# Gar1 H/ACA ribonucleoprotein complex subunit 1 in Mus musculus (entries 1 to 165 of 330)

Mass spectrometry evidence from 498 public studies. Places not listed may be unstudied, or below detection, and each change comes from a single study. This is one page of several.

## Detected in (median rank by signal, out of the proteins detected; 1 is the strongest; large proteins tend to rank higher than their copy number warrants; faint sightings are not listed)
  hepatoma cells  #520 of 8600 (1 study)
  J774A.1 cells  #450 of 5900 (1 study)
  marginal zone B cells  #450 of 4900 (1 study)
  splenic marginal zone B cells  #450 of 4900 (1 study)
  muscle stem cells  #520 of 5900 (2 studies, 480 to 570)
  pluripotent stem cells  #580 of 7000 (1 study)
  preCFU-E bone marrow progenitors  #500 of 4400 (1 study)
  preMegE bone marrow progenitors  #500 of 4200 (1 study)
  pelvis  #630 of 6100 (1 study)
  spleen B cells  #650 of 5900 (2 studies, 600 to 700)
  BMA3.1A7 cells  #630 of 5500 (1 study)
  CD4+ T cells  #670 of 6100 (9 studies, middle half 610 to 940)
  forearm bone  #720 of 6400 (1 study)
  pancreatic epithelial cells  #730 of 5400 (1 study)
  Neuro-2a cells  #720 of 5200 (4 studies, 540 to 780)
  hematopoietic stem cells  #720 of 5100 (2 studies, 600 to 830)
  leukemia stem cells  #790 of 6100 (2 studies, 600 to 990)
  splenic CD4+ T cells  #430 of 1700 (1 study)
  GT1-7 cells  #680 of 4200 (1 study)
  MEF cells  #760 of 5100 (1 study)
  activated B cells  #960 of 7800 (2 studies, 820 to 1100)
  thymus  #980 of 7900 (2 studies, 920 to 1100)
  CD8+ T cells  #910 of 6500 (15 studies, middle half 590 to 1100)
  pancreatic cancer cells  #960 of 7100 (1 study)
  femur  #700 of 3700 (2 studies, 640 to 750)
  peritoneal exudate cells  #800 of 4700 (1 study)
  bone marrow inflammatory monocytes  #990 of 6700 (1 study)
  embryonic stem cells  #860 of 5000 (25 studies, middle half 700 to 1200)
  kidney glomerulus  #1200 of 8800 (1 study)
  inhibitory forebrain neurons  #770 of 3800 (1 study)
  B cells  #1000 of 6000 (3 studies, 950 to 4300)
  IMG microglial cells  #1100 of 7700 (2 studies, 1100 to 1200)
  RAW264.7 cells  #940 of 5300 (3 studies, 670 to 1200)
  splenic red pulp macrophages  #1100 of 6400 (1 study)
  RIL-175 cells  #600 of 1900 (1 study)
  spleen  #1200 of 7000 (10 studies, middle half 710 to 2000)
  lung adenocarcinoma cells  #1100 of 5500 (1 study)
  activated splenocytes  #1000 of 5000 (1 study)
  Ba/F3 cells  #980 of 4300 (2 studies, 960 to 1000)
  LSK hematopoietic stem and progenitor cells  #580 of 1500 (1 study)
  CGR8 cells  #1200 of 6000 (1 study)
  Th2 cells  #1300 of 7200 (2 studies, 1200 to 1400)
  primary neurons  #1500 of 9200 (1 study)
  glomeruli  #1500 of 9700 (1 study)
  Y1 cells  #910 of 3400 (1 study)
  oocytes  #980 of 3900 (2 studies, 720 to 1200)
  mast cells  #1300 of 6600 (1 study)
  T cells  #1100 of 5100 (4 studies, 560 to 1400)
  fibroblasts  #1300 of 6400 (2 studies, 910 to 1700)
  naive CD4+ T cells  #900 of 3100 (3 studies, 730 to 1100)
  somites  #1400 of 7500 (1 study)
  pancreas  #1400 of 7400 (2 studies, 1300 to 1600)
  kidney medullary cells  #1100 of 4200 (1 study)
  glomerulus  #1300 of 6200 (4 studies, 780 to 1600)
  mIMCD-3 cells  #1200 of 5100 (2 studies, 1000 to 1400)
  LM3 cells  #1300 of 5800 (1 study)
  orthotopic ovarian tumor  #510 of 930 (1 study)
  lymph node T cells  #1400 of 7000 (1 study)
  immortalized bone marrow-derived macrophages  #1100 of 4400 (5 studies, 600 to 1900)
  hepatocytes  #1100 of 3900 (5 studies, 680 to 1500)
  tendon  #1000 of 3600 (1 study)
  cytotoxic T cells  #1400 of 6600 (5 studies, 1100 to 1700)
  AML12 cells  #1100 of 4100 (3 studies, 1000 to 1100)
  blastocyst  #1200 of 4400 (3 studies, 990 to 1500)
  blood progenitor cells  #1600 of 8300 (1 study)
  anterior presomitic mesoderm  #1500 of 7500 (1 study)
  calvaria  #1200 of 4600 (1 study)
  neuroblastoma tumor  #1600 of 8200 (2 studies, 640 to 2600)
  hematopoietic progenitor cells  #1500 of 6600 (1 study)
  intestinal epithelial cells  #1600 of 7300 (1 study)
  posterior presomitic mesoderm  #1600 of 7400 (1 study)
  spermatogonia  #1400 of 5900 (2 studies, 670 to 2100)
  spleen T cells  #1100 of 3300 (1 study)
  large intestine  #1600 of 7300 (1 study)
  lung neutrophils  #1100 of 3800 (1 study)
  small cell lung cancer cells  #1400 of 5700 (1 study)
  Th17 cells  #1300 of 4600 (2 studies, 960 to 1600)
  stomach  #1700 of 7700 (3 studies, 1600 to 2700)
  γδT17 cells  #1500 of 6100 (1 study)
  Hoxb8 progenitor cells  #1300 of 4800 (1 study)
  peritoneal macrophages  #1600 of 6800 (1 study)
  primary myoblasts  #1400 of 5000 (2 studies, 1100 to 1700)
  retinal progenitor cells  #1400 of 4700 (1 study)
  macrophages  #1500 of 5500 (2 studies, 1000 to 1900)
  BV-2 cells  #1600 of 6100 (4 studies, 800 to 2400)
  liver-recruited macrophages  #1400 of 4600 (1 study)
  cancer-associated fibroblasts  #1500 of 5500 (1 study)
  microglia  #1600 of 6100 (8 studies, middle half 1200 to 2200)
  neural stem cells  #1300 of 4000 (3 studies, 1200 to 1600)
  AML cells  #1500 of 5600 (1 study)
  kidney tubules  #1600 of 6100 (2 studies, 1400 to 1800)
  embryonic fibroblasts  #1500 of 5300 (24 studies, middle half 1100 to 1900)
  E0771 cells  #1600 of 6000 (1 study)
  lung fibroblasts  #1700 of 7100 (1 study)
  N9 microglia  #1700 of 6300 (1 study)
  intestine  #1800 of 7600 (3 studies, 1100 to 2000)
  NSC-34 cells  #1700 of 6300 (1 study)
  ovary  #1700 of 6900 (2 studies, 1300 to 2200)
  B16-F10 cells  #1800 of 7400 (1 study)
  C2C12 cells  #1700 of 6100 (2 studies, 1300 to 2000)
  NCU10K cells  #1300 of 3600 (1 study)
  spinal cord stem cell cultures  #1500 of 4900 (1 study)
  small intestine  #1800 of 6900 (1 study)
  brain endothelial cells  #1600 of 5500 (3 studies, 1300 to 3300)
  cardiac outflow tract  #1700 of 6200 (1 study)
  naive CD8+ T cells  #1500 of 4700 (2 studies, 720 to 2300)
  Paneth cells  #1500 of 4600 (1 study)
  lineage-negative bone marrow cells  #1400 of 4000 (1 study)
  CLU177 cells  #1400 of 4100 (1 study)
  Paneth cells (Mus musculus with Salmonella enterica)  #1500 of 4600 (1 study)
  bone marrow  #1800 of 6200 (3 studies, 1500 to 1900)
  colon epithelium (Mus musculus with Citrobacter rodentium)  #1800 of 6300 (1 study)
  pancreatic cancer organoids  #1600 of 5100 (1 study)
  small intestine epithelium  #1500 of 4200 (2 studies, 1400 to 1600)
  head  #1700 of 5800 (1 study)
  gonadal adipose tissue  #1800 of 6400 (1 study)
  bone marrow pro/pre-B cells  #1500 of 4200 (1 study)
  activated T cells  #1100 of 2300 (1 study)
  intestinal organoids  #1500 of 4600 (3 studies)
  tenocytes  #1800 of 6200 (1 study)
  bEnd.3 cells  #1700 of 5300 (2 studies, 1400 to 2000)
  NIH-3T3 cells  #1600 of 4900 (7 studies, 1100 to 2300)
  gastric epithelial cells  #1600 of 4400 (1 study)
  peritoneal mast cells  #1600 of 4700 (1 study)
  gastruloids  #1700 of 5000 (1 study)
  adipose tissue  #1900 of 6500 (1 study)
  immortalized macrophages  #1700 of 4900 (1 study)
  Pfa1 embryonic fibroblasts  #1100 of 1900 (1 study)
  EpH4 cells  #1000 of 1800 (1 study)
  muscle-tendon junction  #1400 of 3400 (1 study)
  skin  #1200 of 2600 (3 studies, 890 to 1400)
  colon  #2100 of 7500 (5 studies, 1500 to 3200)
  cerebral microvessels  #1200 of 2300 (1 study)
  jejunum  #1800 of 5400 (3 studies, 1500 to 2000)
  lung  #2000 of 6300 (14 studies, middle half 1800 to 2200)
  Hepa 1-6 cells  #2000 of 6100 (2 studies, 1300 to 2700)
  spermatocytes  #2100 of 7000 (1 study)
  T-cell blasts  #1600 of 4100 (1 study)
  osteoclasts  #1500 of 3400 (1 study)
  mammary tumor cells  #1400 of 2800 (2 studies, 900 to 1800)
  MutuDC cells  #2100 of 6400 (1 study)
  paw skin  #2200 of 6900 (2 studies, 1900 to 2400)
  fetal liver HSPCs  #1600 of 3800 (1 study)
  cortical GFP-negative cells  #1600 of 3900 (2 studies, 1300 to 1900)
  cortical neurons  #2000 of 6000 (5 studies, 1000 to 4200)
  hypothalamus  #2100 of 6300 (3 studies, 1700 to 3400)
  neocortex  #1900 of 5100 (1 study)
  LLC cells  #2000 of 5500 (1 study)
  Pfa1 cells  #1700 of 4100 (1 study)
  B16 cells  #2000 of 5600 (1 study)
  preosteoclasts  #2000 of 5600 (1 study)
  retina  #1800 of 4600 (8 studies, middle half 1600 to 2300)
  liver  #2000 of 5400 (56 studies, middle half 1700 to 2500)
  astrocytes  #2300 of 6800 (2 studies, 600 to 3900)
  subcutaneous white adipose tissue  #2400 of 7100 (2 studies, 1900 to 2800)
  RAW264.7 cells (Mus musculus with Streptococcus suis)  #1500 of 2800 (1 study)
  iKras PDAC cells  #2100 of 5100 (1 study)
  thoracic aorta  #2600 of 7900 (1 study)
  cerebellum  #2300 of 6300 (6 studies, 2200 to 3000)
  reprogrammed hepatocytes  #1800 of 3800 (1 study)
  bone marrow-derived macrophages  #2400 of 6300 (6 studies, 1400 to 4200)
  MII oocytes  #2200 of 5200 (2 studies, 1800 to 2600)
  dorsal root ganglion  #2800 of 8800 (2 studies, 2300 to 3300)
  neural retina  #2400 of 6200 (2 studies, 2200 to 2600)
  CT26 cells  #1400 of 2100 (1 study)